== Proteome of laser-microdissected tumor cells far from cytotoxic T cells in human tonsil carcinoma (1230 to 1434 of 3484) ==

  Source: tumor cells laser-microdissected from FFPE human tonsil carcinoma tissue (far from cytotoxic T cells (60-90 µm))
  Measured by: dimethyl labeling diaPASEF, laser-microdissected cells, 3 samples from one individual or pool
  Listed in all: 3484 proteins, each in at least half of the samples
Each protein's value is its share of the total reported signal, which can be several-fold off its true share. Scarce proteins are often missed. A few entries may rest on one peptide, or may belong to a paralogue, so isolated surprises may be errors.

PYGB [P11216]: 190 ppm; CTDSPL2 [Q05D32]: 190 ppm; SUPT6H [Q7KZ85]: 190 ppm; MOV10 [Q9HCE1]: 190 ppm, detected in 2 of 3; MTDH [Q86UE4]: 190 ppm; CSDE1 [O75534]: 190 ppm; TBCC [Q15814]: 190 ppm, detected in 2 of 3; FARSA [Q9Y285]: 190 ppm; TKFC [Q3LXA3]: 190 ppm; ATP6V1E1 [P36543]: 190 ppm; GBP1 [P32455]: 190 ppm; LSM6 [P62312]: 190 ppm; DOK2 [O60496]: 190 ppm; PARK7 [Q99497]: 190 ppm; SPATS2L [Q9NUQ6]: 190 ppm; IGLV9-49 [A0A0B4J1Y8]: 190 ppm, detected in 2 of 3; DNM1 [Q05193]: 190 ppm; MSLN [Q13421]: 190 ppm; DNAJB11 [Q9UBS4]: 190 ppm; RPL10A [P62906]: 190 ppm; TPD52L2 [O43399]: 190 ppm.
APOL2 [Q9BQE5]: 190 ppm; EIF3CL/EIF3C [B5ME19]: 180 ppm; AGL [P35573]: 180 ppm; PSME3 [P61289]: 180 ppm; UGP2 [Q16851]: 180 ppm; NLN [Q9BYT8]: 180 ppm; HNRNPA0 [Q13151]: 180 ppm; TPM3 [P06753]: 180 ppm; PPL [O60437]: 180 ppm; S100A11 [P31949]: 180 ppm; PPP5C [P53041]: 180 ppm; RPRD1B [Q9NQG5]: 180 ppm; ALDH2 [P05091]: 180 ppm; SUB1 [P53999]: 180 ppm; SNRPA1 [P09661]: 180 ppm; SNX1 [Q13596]: 180 ppm; CALU [O43852]: 180 ppm; ATAD1 [Q8NBU5]: 180 ppm; TSPO [P30536]: 180 ppm, detected in 2 of 3; PTPN1 [P18031]: 180 ppm; ELMO1 [Q92556]: 180 ppm.
PTMA [P06454]: 180 ppm; PPP1CB [P62140]: 180 ppm; ACP1 [P24666]: 180 ppm; SPAG9 [O60271]: 180 ppm; MAD1L1 [Q9Y6D9]: 180 ppm, detected in 2 of 3; NSUN2 [Q08J23]: 180 ppm; NMT1 [P30419]: 180 ppm; NELFB [Q8WX92]: 180 ppm; NOL12 [Q9UGY1]: 180 ppm; THRAP3 [Q9Y2W1]: 180 ppm; ARHGAP1 [Q07960]: 180 ppm; SEC24C [P53992]: 180 ppm; DLD [P09622]: 180 ppm; LAMA5 [O15230]: 180 ppm; SMC2 [O95347]: 180 ppm; MRE11 [P49959]: 180 ppm; PSMC1 [P62191]: 180 ppm; H2BC20P/H2BC19P [Q6DN03]: 180 ppm; DHFR [P00374]: 180 ppm; LDLRAP1 [Q5SW96]: 180 ppm; CSRP2 [Q16527]: 180 ppm.
NDUFS3 [O75489]: 180 ppm; MRPL38 [Q96DV4]: 180 ppm; COL3A1 [P02461]: 180 ppm; PSTPIP2 [Q9H939]: 180 ppm, detected in 2 of 3; LCP1 [P13796]: 180 ppm; IGHV1-2 [P23083]: 180 ppm; FMNL1 [O95466]: 180 ppm; AKR1B10 [O60218]: 180 ppm; PSMD3 [O43242]: 180 ppm; JPT1 [Q9UK76]: 180 ppm; NDUFA2 [O43678]: 180 ppm; TARS1 [P26639]: 180 ppm; NT5C2 [P49902]: 180 ppm; TMEM43 [Q9BTV4]: 180 ppm; TOP2A [P11388]: 180 ppm; GPHN [Q9NQX3]: 180 ppm; RBM10 [P98175]: 180 ppm; FLNB [O75369]: 170 ppm; OLA1 [Q9NTK5]: 170 ppm; PPM1G [O15355]: 170 ppm; AIP [O00170]: 170 ppm.
TRIM47 [Q96LD4]: 170 ppm; RIC8A [Q9NPQ8]: 170 ppm; KLF4 [O43474]: 170 ppm; SF3B1 [O75533]: 170 ppm; RBM42 [Q9BTD8]: 170 ppm; TXNDC17 [Q9BRA2]: 170 ppm; FTL [P02792]: 170 ppm; USP39 [Q53GS9]: 170 ppm; TFRC [P02786]: 170 ppm; SRPRB [Q9Y5M8]: 170 ppm; GSDMD [P57764]: 170 ppm; TPM4 [P67936]: 170 ppm; PTRHD1 [Q6GMV3]: 170 ppm; RPS15 [P62841]: 170 ppm; SEPTIN7 [Q16181]: 170 ppm; TSC2 [P49815]: 170 ppm, detected in 2 of 3; AIFM1 [O95831]: 170 ppm; KARS1 [Q15046]: 170 ppm; XPO7 [Q9UIA9]: 170 ppm; HSPA14 [Q0VDF9]: 170 ppm; UMPS [P11172]: 170 ppm.
DTYMK [P23919]: 170 ppm; AHSA1 [O95433]: 170 ppm; SF3B4 [Q15427]: 170 ppm; SERPINB2 [P05120]: 170 ppm; MAGED2 [Q9UNF1]: 170 ppm; DDI2 [Q5TDH0]: 170 ppm; RCC2 [Q9P258]: 170 ppm; LPP [Q93052]: 170 ppm; SQSTM1 [Q13501]: 170 ppm; SRSF9 [Q13242]: 170 ppm; USP15 [Q9Y4E8]: 170 ppm; SYTL1 [Q8IYJ3]: 170 ppm; CTPS2 [Q9NRF8]: 170 ppm; PSMC4 [P43686]: 170 ppm; PGRMC2 [O15173]: 170 ppm; RBM17 [Q96I25]: 170 ppm; PRKACA [P17612]: 170 ppm; HIBCH [Q6NVY1]: 170 ppm; ASH2L [Q9UBL3]: 170 ppm; NUP62 [P37198]: 170 ppm; VANGL1 [Q8TAA9]: 170 ppm.
PPIL3 [Q9H2H8]: 170 ppm; NDUFA13 [Q9P0J0]: 170 ppm; GPC1 [P35052]: 170 ppm; H2BC1 [Q96A08]: 170 ppm; CAPRIN1 [Q14444]: 170 ppm; FAM91A1 [Q658Y4]: 170 ppm; CCDC124 [Q96CT7]: 170 ppm; DDX27 [Q96GQ7]: 170 ppm; MRPL17 [Q9NRX2]: 170 ppm; NIBAN1 [Q9BZQ8]: 170 ppm; ITGA3 [P26006]: 170 ppm; SYNE2 [Q8WXH0]: 170 ppm; RBBP9 [O75884]: 170 ppm; PITPNB [P48739]: 170 ppm; UBA6 [A0AVT1]: 170 ppm; ATP6V1C1 [P21283]: 170 ppm; PLSCR3 [Q9NRY6]: 170 ppm; SF1 [Q15637]: 160 ppm; GART [P22102]: 160 ppm; LAD1 [O00515]: 160 ppm; NID1 [P14543]: 160 ppm.
PACSIN3 [Q9UKS6]: 160 ppm; PELP1 [Q8IZL8]: 160 ppm; MCMBP [Q9BTE3]: 160 ppm; KDSR [Q06136]: 160 ppm; MYOM1 [P52179]: 160 ppm; CAP1 [Q01518]: 160 ppm; GTF3C2 [Q8WUA4]: 160 ppm; NOC2L [Q9Y3T9]: 160 ppm; H6PD [O95479]: 160 ppm; GGA2 [Q9UJY4]: 160 ppm; MDC1 [Q14676]: 160 ppm; AFG3L2 [Q9Y4W6]: 160 ppm; DKC1 [O60832]: 160 ppm; HCAR3/HCAR2 [P49019]: 160 ppm; VPS37C [A5D8V6]: 160 ppm, detected in 2 of 3; MMAB [Q96EY8]: 160 ppm; RPL13A [P40429]: 160 ppm; BAG6 [P46379]: 160 ppm; CMPK2 [Q5EBM0]: 160 ppm; SF3B6 [Q9Y3B4]: 160 ppm; AK1 [P00568]: 160 ppm.
ATP6V1B2 [P21281]: 160 ppm; LARP7 [Q4G0J3]: 160 ppm; ALDH4A1 [P30038]: 160 ppm; RANBP2 [P49792]: 160 ppm; LPCAT4 [Q643R3]: 160 ppm; DNAJC7 [Q99615]: 160 ppm; RO60 [P10155]: 160 ppm; ITIH2 [P19823]: 160 ppm; APOE [P02649]: 160 ppm; ARHGEF2 [Q92974]: 160 ppm; SH3BP1 [Q9Y3L3]: 160 ppm; ORM2 [P19652]: 160 ppm; MKI67 [P46013]: 160 ppm; MARS1 [P56192]: 160 ppm; NT5DC1 [Q5TFE4]: 160 ppm; UBQLN1 [Q9UMX0]: 160 ppm; RFC5 [P40937]: 160 ppm; CIP2A [Q8TCG1]: 160 ppm; PSMD8 [P48556]: 160 ppm; PDLIM7 [Q9NR12]: 160 ppm; PDS5A [Q29RF7]: 160 ppm.
GPX1 [P07203]: 160 ppm; SMNDC1 [O75940]: 160 ppm; PRMT1 [Q99873]: 160 ppm; UBE2V1 [Q13404]: 160 ppm; HSBP1 [O75506]: 160 ppm, detected in 2 of 3; CAB39 [Q9Y376]: 160 ppm; TRIM25 [Q14258]: 160 ppm; KIAA1217 [Q5T5P2]: 160 ppm; ARF3/ARF1 [P61204]: 160 ppm; IGLL1 [P15814]: 160 ppm, detected in 2 of 3; BDH2 [Q9BUT1]: 160 ppm; LAMB1 [P07942]: 160 ppm; AK3 [Q9UIJ7]: 160 ppm; KLF5 [Q13887]: 160 ppm; IGHV1-46 [P01743]: 160 ppm; ATP13A1 [Q9HD20]: 160 ppm.